## Mccc1 Methylcrotonoyl-CoA carboxylase subunit alpha, mitochondrial in Mus musculus (entries 1 to 215 of 431)

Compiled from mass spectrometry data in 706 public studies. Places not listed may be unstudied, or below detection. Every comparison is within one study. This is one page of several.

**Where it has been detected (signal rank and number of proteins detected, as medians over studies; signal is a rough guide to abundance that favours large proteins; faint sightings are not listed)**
gastric epithelial cells  #170 of 4400 (1 study)
adipose tissue  #270 of 6500 (1 study)
kidney tubules  #270 of 6100 (2 studies, 260 to 290)
brown adipose tissue  #240 of 3800 (12 studies, middle half 200 to 290)
kidney  #270 of 4600 (29 studies, middle half 200 to 400)
left atrium  #310 of 5300 (2 studies, 290 to 340)
right atrium  #330 of 5500 (2 studies, 310 to 350)
right ventricle  #310 of 4800 (4 studies, 210 to 340)
left ventricle  #310 of 4600 (7 studies, 120 to 380)
subcutaneous adipose tissue  #380 of 6200 (2 studies, 340 to 430)
heart left ventricle  #260 of 2500 (8 studies, middle half 200 to 340)
alveolar type 2 cells  #340 of 3700 (1 study)
diaphragm  #440 of 6100 (1 study)
heart  #330 of 3400 (37 studies, middle half 260 to 400)
cardiomyocytes  #230 of 1600 (4 studies, 170 to 400)
gonadal adipose tissue  #460 of 6400 (1 study)
epididymal white adipose tissue  #410 of 4800 (5 studies, 320 to 520)
hepatocytes  #380 of 3600 (6 studies, 330 to 1500)
gonadal white adipocytes  #590 of 7600 (1 study)
subcutaneous white adipose tissue  #540 of 6100 (3 studies, 420 to 580)
reprogrammed hepatocytes  #430 of 3800 (1 study)
visceral adipose tissue  #590 of 6300 (2 studies, 540 to 640)
lacrimal gland  #280 of 1500 (1 study)
kidney cortex  #320 of 1700 (2 studies, 250 to 390)
liver  #520 of 4500 (95 studies, middle half 330 to 750)
submandibular gland  #490 of 3900 (1 study)
stomach  #700 of 7700 (3 studies, 440 to 2000)
astrocytes  #700 of 6800 (2 studies, 480 to 920)
heart infarct border zone  #470 of 2900 (1 study)
pancreas  #630 of 4800 (4 studies, 530 to 780)
thoracic aorta  #620 of 4400 (2 studies, 180 to 1100)
muscle  #570 of 3500 (3 studies, 520 to 860)
kidney (Mus musculus with Mouse kidney parvovirus)  #460 of 2100 (1 study)
tendon  #620 of 3600 (1 study)
type II pneumocytes  #430 of 1600 (1 study)
circle of Willis  #680 of 4000 (1 study)
colon epithelium (Mus musculus with Citrobacter rodentium)  #860 of 6300 (1 study)
primary hepatocytes  #760 of 4900 (2 studies, 560 to 960)
activated CD4+ T cells  #740 of 4600 (2 studies, 660 to 820)
thalamus  #1000 of 8800 (1 study)
skeletal muscle fibers  #390 of 1200 (2 studies, 270 to 510)
soleus muscle  #760 of 4200 (7 studies, 520 to 1000)
sublingual gland  #750 of 3900 (1 study)
pancreatic islets  #930 of 5900 (5 studies, 640 to 1200)
Purkinje cells  #620 of 2600 (1 study)
splenic red pulp macrophages  #980 of 6400 (1 study)
EpH4 cells  #520 of 1800 (1 study)
middle cerebral artery  #400 of 1100 (1 study)
glomerulus  #820 of 4200 (5 studies, 520 to 2200)
forebrain  #1100 of 7600 (1 study)
small intestine epithelium  #850 of 4200 (2 studies, 490 to 1200)
skeletal muscle  #750 of 3300 (15 studies, middle half 590 to 1100)
extensor digitorum longus muscle  #770 of 3400 (2 studies, 690 to 840)
colon epithelial cells  #920 of 4700 (5 studies, 560 to 2000)
cortical astrocytes  #1100 of 6500 (1 study)
brain endothelial cells  #950 of 4900 (4 studies, 610 to 1300)
midbrain  #980 of 5100 (1 study)
quadriceps muscle  #780 of 3100 (3 studies, 760 to 1300)
hypothalamus  #1100 of 6200 (6 studies, 770 to 2300)
orthotopic ovarian tumor  #430 of 930 (1 study)
3T3-L1 adipocytes  #660 of 2200 (1 study)
triceps brachii muscle  #640 of 2000 (1 study)
intestinal epithelial cells  #1200 of 7300 (1 study)
Y1 cells  #860 of 3400 (1 study)
lung  #1200 of 5700 (18 studies, middle half 820 to 1500)
glomeruli  #1600 of 9700 (1 study)
cortical thymic epithelial cells  #860 of 2900 (1 study)
hepatoma cells  #1500 of 8600 (1 study)
nucleus accumbens  #1200 of 5400 (1 study)
MH22a cells  #1300 of 6300 (1 study)
aorta  #1000 of 3600 (5 studies, 780 to 1500)
ovary  #1400 of 6900 (2 studies, 780 to 2100)
tibialis anterior muscle  #780 of 2000 (3 studies, 520 to 860)
muscle-tendon junction  #1000 of 3400 (1 study)
KP-1 cells  #1100 of 3600 (1 study)
distal colon  #1400 of 6000 (1 study)
posterior presomitic mesoderm  #1500 of 7400 (1 study)
liver-recruited macrophages  #1300 of 4600 (1 study)
sperm  #1200 of 4200 (3 studies, 740 to 1700)
cerebral microvessels  #890 of 2300 (1 study)
abscess interface (Mus musculus with Staphylococcus aureus)  #880 of 2200 (1 study)
N9 microglia  #1500 of 6300 (1 study)
proximal colon  #1500 of 5900 (1 study)
cerebellum  #1400 of 5700 (8 studies, middle half 1100 to 1700)
anterior presomitic mesoderm  #1600 of 7500 (1 study)
mIMCD-3 cells  #1400 of 5100 (2 studies, 1200 to 1500)
suprachiasmatic nucleus  #740 of 1500 (1 study)
embryo head  #1600 of 7400 (1 study)
paw skin  #1600 of 6900 (2 studies, 1100 to 2100)
spinal cord stem cell cultures  #1400 of 4900 (1 study)
podocytes  #1400 of 5500 (2 studies, 1300 to 1500)
LM3 cells  #1500 of 5800 (1 study)
naive CD4+ T cells  #1300 of 4200 (2 studies, 1000 to 1600)
gastrocnemius muscle  #1100 of 3100 (6 studies, 690 to 1400)
striatum  #1500 of 5700 (7 studies, 1100 to 2200)
mesangial cells  #1200 of 3500 (1 study)
gonadal white adipose tissue  #660 of 1000 (1 study)
somites  #1800 of 7500 (1 study)
olfactory bulb  #1200 of 3600 (3 studies, 880 to 1700)
large intestine  #1800 of 7300 (1 study)
dorsal root ganglion  #1900 of 7900 (3 studies, 1500 to 2000)
trachea  #760 of 1300 (1 study)
thymus  #1900 of 7900 (2 studies, 1600 to 2100)
pulmonary artery smooth muscle cells  #1000 of 2200 (1 study)
ventral tegmental area  #1200 of 3200 (1 study)
back skin dermis  #940 of 1900 (1 study)
colon enterocytes  #840 of 1500 (1 study)
GT1-7 cells  #1300 of 3700 (1 study)
flexor digitorum brevis muscle  #900 of 1700 (1 study)
corpus callosum  #1600 of 5100 (2 studies, 1400 to 1800)
hippocampal neurons  #1900 of 7300 (2 studies, 1800 to 2000)
brain  #1600 of 5000 (41 studies, middle half 1100 to 1900)
aortic root  #1100 of 2400 (1 study)
MIN6 cells  #1700 of 5600 (2 studies, 1500 to 1900)
mixed forebrain culture  #1300 of 3300 (1 study)
kidney glomerulus  #2100 of 8800 (1 study)
cerebral cortex  #1700 of 5600 (12 studies, middle half 1500 to 1900)
aortic arch  #1000 of 1900 (2 studies, 940 to 1100)
colon absorptive progenitor cells  #930 of 1600 (1 study)
cortex  #1500 of 4200 (3 studies, 1300 to 4500)
dentate gyrus  #1400 of 3800 (2 studies, 1100 to 1800)
colon crypt stem cells  #930 of 1600 (1 study)
colon secretory progenitor cells  #780 of 1100 (1 study)
B16-F10 cells  #2000 of 7400 (1 study)
frontal cortex  #1700 of 5400 (2 studies, 1700 to 1800)
ileum  #1800 of 6100 (1 study)
alveolar macrophages  #1500 of 4000 (1 study)
primary neurons  #2300 of 9200 (1 study)
cortical neurons (Mus musculus with West Nile virus)  #1700 of 4800 (1 study)
kidney abscess (Mus musculus with Staphylococcus aureus)  #1100 of 2100 (1 study)
prostate  #1300 of 3100 (2 studies, 1300 to 1400)
sciatic nerve  #1900 of 6400 (5 studies, 1500 to 2000)
lung fibroblasts  #2000 of 7100 (1 study)
cortical cultures  #1600 of 4200 (1 study)
Th17 cells  #1900 of 6000 (1 study)
hippocampus  #1700 of 4500 (37 studies, middle half 1200 to 1800)
BV-2 cells  #2000 of 6100 (4 studies, 1100 to 3700)
LLC cells  #1800 of 5500 (1 study)
glomerular endothelial cells  #1600 of 4000 (1 study)
lymph node fibroblastic reticular cells  #1300 of 2800 (1 study)
ear dermis  #1100 of 2000 (1 study)
cortical cultures (Mus musculus with Human alphaherpesvirus 1)  #1600 of 4100 (1 study)
cecum  #1700 of 4200 (1 study)
prefrontal cortex  #1900 of 5600 (4 studies, 1100 to 3500)
pancreatic epithelial cells  #1900 of 5400 (1 study)
CD4+ T cells  #2200 of 7100 (5 studies, 1700 to 3700)
induced regulatory T cells  #1600 of 3800 (1 study)
superior mesenteric artery  #1300 of 2400 (1 study)
intestinal organoids  #1900 of 5300 (2 studies, 1500 to 2300)
spleen B cells  #2000 of 5900 (2 studies)
cancer-associated fibroblasts  #1900 of 5500 (1 study)
cardiac outflow tract  #2100 of 6200 (1 study)
kidney medullary cells  #1700 of 4200 (1 study)
intestine  #2300 of 7600 (3 studies, 1300 to 4400)
small intestine  #2100 of 6000 (2 studies, 2000 to 2200)
spleen  #2300 of 7500 (9 studies, middle half 1700 to 2500)
spinal cord  #1600 of 3500 (3 studies, 1500 to 1700)
cortical neurons  #2100 of 5800 (6 studies, 1500 to 3300)
fibroblasts  #2200 of 6400 (2 studies, 1900 to 2400)
back skin  #1600 of 3600 (1 study)
T cells  #2100 of 6100 (3 studies, 1700 to 4900)
cortico-hippocampal neurons  #1700 of 3800 (1 study)
AML12 cells  #2100 of 5800 (2 studies, 1500 to 2700)
colon  #1700 of 3700 (10 studies, middle half 1400 to 2100)
C2C12 myotubes  #1700 of 3800 (3 studies, 950 to 2400)
NSC-34 cells  #2200 of 6300 (1 study)
ML-1 cells  #2300 of 7000 (1 study)
lung neutrophils  #1700 of 3800 (1 study)
Hepa 1-6 cells  #2500 of 7800 (1 study)
cortical GFP-negative cells  #1900 of 4700 (1 study)
E0771 cells  #2200 of 6000 (1 study)
microglia  #2200 of 6000 (9 studies, middle half 1900 to 2500)
IMG microglial cells  #2500 of 7700 (2 studies, 2100 to 2900)
liver sinusoidal endothelial cells  #2300 of 6500 (1 study)
calvarial osteoblasts  #2000 of 4800 (1 study)
colon (Mus musculus with Citrobacter rodentium)  #2000 of 4700 (1 study)
iKras PDAC cells  #2000 of 5100 (1 study)
NCU10K cells  #1700 of 3600 (1 study)
embryonic cerebral cortex  #2200 of 6200 (2 studies, 1800 to 2700)
testis  #2100 of 5500 (8 studies, middle half 1500 to 2400)
blood progenitor cells  #2600 of 8300 (1 study)
preosteoclasts  #2100 of 5600 (1 study)
Paneth cells (Mus musculus with Salmonella enterica)  #2000 of 4600 (1 study)
neuroblastoma tumor  #2600 of 8200 (2 studies, 2500 to 2800)
liver endothelial cells  #1900 of 4100 (1 study)
lung tumor  #2200 of 5500 (1 study)
Paneth cells  #2000 of 4600 (1 study)
skin  #2200 of 5400 (2 studies, 1700 to 2600)
B cells  #2300 of 6000 (3 studies, 2200 to 3000)
inhibitory forebrain neurons  #1800 of 3800 (1 study)
neural stem cells  #1900 of 4000 (3 studies, 400 to 1900)
retinal progenitor cells  #2000 of 4700 (1 study)
forebrain excitatory neurons  #2000 of 4700 (1 study)
retina  #2500 of 6700 (4 studies, 1400 to 3700)
medial prefrontal cortex  #1500 of 2400 (1 study)
KPK cells  #1800 of 3700 (1 study)
muscle stem cells  #2300 of 5900 (2 studies, 1600 to 3100)
B16 cells  #2300 of 5600 (1 study)
blastocyst  #2000 of 4400 (3 studies, 1700 to 2200)
activated B cells  #2800 of 7800 (2 studies, 2500 to 3000)
cardiac endothelial cells  #1500 of 2100 (1 study)
immortalized macrophages  #2200 of 4900 (1 study)
embryonic fibroblasts  #2500 of 6400 (19 studies, middle half 2200 to 3100)
Neuro-2a cells  #2600 of 6900 (3 studies, 1200 to 2700)
primary myoblasts  #2300 of 5000 (2 studies, 1900 to 2600)
marginal zone B cells  #2200 of 4900 (1 study)
splenic marginal zone B cells  #2200 of 4900 (1 study)
Hoxb8-derived macrophages  #2300 of 5100 (2 studies, 1900 to 2700)
spleen T cells  #1900 of 3300 (1 study)
immortalized bone marrow-derived macrophages  #2400 of 5700 (2 studies, 1800 to 3000)
Ba/F3 cells  #2400 of 5300 (2 studies, 1900 to 2900)
spermatogonia  #2500 of 5900 (2 studies, 2400 to 2700)
C2C12 cells  #2600 of 6100 (2 studies, 2400 to 2700)
macrophages  #2400 of 5500 (2 studies, 1500 to 3400)
lineage-negative bone marrow cells  #2100 of 4000 (1 study)